Title: Phospholipids and free fatty acids in human iPSC-derived cardiomyocytes after 12 days of fatty acid supplementation

Cardiomyocytes were differentiated from the WTC human induced pluripotent stem cell line and enriched by lactate selection. They were then cultured for 12 days in insulin-containing medium supplemented with oleate, linoleate, palmitate and L-carnitine, a fatty acid challenge meant to push the cells toward mitochondrial fatty acid beta-oxidation. These are the wild-type cells, with intact HADHA, the alpha subunit of the mitochondrial trifunctional protein that carries out the later steps of long-chain fatty acid oxidation. Lipids were extracted with methanol and MTBE and profiled by untargeted reversed-phase LC-MS/MS.

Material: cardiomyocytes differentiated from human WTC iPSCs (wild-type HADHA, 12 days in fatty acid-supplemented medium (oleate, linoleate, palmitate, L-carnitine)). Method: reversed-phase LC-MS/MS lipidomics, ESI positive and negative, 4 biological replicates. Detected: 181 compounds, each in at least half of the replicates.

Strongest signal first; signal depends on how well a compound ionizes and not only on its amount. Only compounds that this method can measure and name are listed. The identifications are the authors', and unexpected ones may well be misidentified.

- PC 34:1
- PC 34:2
- PC 36:4
- PC 32:0
- PC 36:3
- PC 38:4
- PC 36:2
- PC 36:1
- PE 18:0_20:4
- PC P-36:4 or PC O-36:5
- PC 38:5
- PC 32:1
- PC 30:0
- PC P-36:3 or PC O-36:4
- PC P-38:5 or PC O-38:6
- PC 34:0
- PE 18:1_20:3
- PC O-32:1
- PC O-32:0
- PC P-38:4 or PC O-38:5
- PC 38:3
- PE 18:1_20:4
- PE 16:0_18:1
- PC 34:3
- PE 18:0_20:3
- PC O-38:5
- PE 16:0_20:4
- PC P-34:2 or PC O-34:3
- PE 18:1_18:1
- PC 38:6
- PE 18:1_18:2
- PE 18:0_22:4
- PE O-38:3
- PC 40:4
- PC 16:0_20:3
- PC O-38:4
- PC 32:2
- PC P-38:3 or PC O-38:4
- PE 18:1_22:4
- PC 18:1_20:2
- PC 34:4
- PC 36:5
- PC P-34:1 or PC O-34:2
- PC 40:5
- PC 38:2
- PC O-34:0
- PE 18:0_22:3
- PE 18:0_22:5
- PE 16:0_18:2
- PC 18:1_22:4
- PC 18:0_20:3
- PE 18:0_22:6
- PC 16:0_16:0
- LPC 16:0
- PE 36:3
- PC 40:6
- PC 16:0_16:2
- PE O-40:4
- PC 35:1
- PC 16:1_22:4
- PE 18:1_20:1
- PC 33:1
- PC 32:3
- PC 40:7
- PC 31:0
- LPC 18:0
- PC P-38:2 or PC O-38:3
- PC 18:1_22:3
- PC 16:0_16:1
- PE 16:0_16:0
- PE 18:0_20:1
- PE 18:0_20:5
- PC 38:1
- PC 18:0_22:3
- PC 37:4
- PE O-40:6 or PE P-40:5
- PE 16:0_18:3
- PC P-36:1 or PC O-36:2
- PC P-40:5 or PC O-40:6
- PC 33:0
- PC 14:0_16:1
- PC 16:0_16:3
- PC P-36:5 or PC O-36:6
- PC 36:0
- PE 16:0_22:6
- PC 40:8
- PC 28:0
- PC 16:1_16:2
- PC 33:2
- PC 18:1_22:2
- PC 35:2
- PE 16:0_16:2
- PC P-32:1 or PC O-32:2
- PE 22:1_20:4
- PE 18:1_22:1
- PC P-40:4 or PC O-40:5
- PC 35:4
- PE 18:0_20:2
- LPC 18:1
- PC 17:0_18:1
- PC 22:3_20:4
- PE 16:0_16:1
- PC P-38:6 or PC O-38:7
- PC 42:5
- PC 22:1_20:4
- LPC P-16:0 or LPC O-16:1
- PE 18:0_22:2
- PC O-40:8
- PC P-40:6 or PC O-40:7
- LPC O-16:0
- PC 42:6
- PE 18:1_24:1
- PE 34:2
- PE 16:0_20:5
- PE 24:0_18:1
- PC 35:3
- PC P-40:3 or PC O-40:4
- LPE 18:0
- PC P-42:5 or PC O-42:6
- LPC 20:4
- PC 31:1
- PC 38:7
- PC 22:4_22:4
- PC 42:10
- LPC P-18:0 or LPC O-18:1
- LPC 18:2
- PC P-42:4 or PC O-42:5
- PC 36:6
- PE 18:1_22:3
- LPE 20:4
- PC 30:2
- PC 37:5
- LPC 16:1
- LPC 20:0
- LPE 16:0
- PC 16:0_9:0;CHO
- PC P-42:3 or PC O-42:4
- PC P-44:4 or PC O-44:5
- LPC 14:0
- LPC 20:2
- LPE 22:4
- LPC 20:3
- LPC 15:0
- PC O-44:6
- LPC 22:4
- LPC 22:5
- LPE 18:2
- LPC 22:6
- PC 37:3
- PC 39:6
- PC O-40:7
- LPC 18:3
- LPC 20:5
- LPE 22:6
- FA 17:0
- FA 15:0
- FA 18:0
- FA 18:1
- Dihomo-gamma-linolenic acid
- DHA
- FA 12:0
- FA 18:3
- FA 22:0
- Palmitoleic acid
- FA 20:3
- FA 20:2
- FA 22:3
- FA 22:1
- Undecanoic acid
- EPA
- FA 18:2
- Octanoic acid
- FA 10:0
- FA 22:2
- FA 20:0
- FA 20:1
- Arachidonic acid
- FA 14:1
- FA 19:0
- FA 16:0
- FA 14:0

Phosphatidylcholines lead the list, above all PC 34:1, PC 34:2 and PC 36:4, with arachidonate-containing PE 18:0_20:4 the most prominent phosphatidylethanolamine; ether-linked PC species are also well represented. The list spans phosphatidylcholines, phosphatidylethanolamines, their lyso forms and free fatty acids. The cultures were enriched for cardiomyocytes but not pure, so other differentiated cell types contribute. The replicates are repeat cultures derived from a single iPSC line, and so from one donor.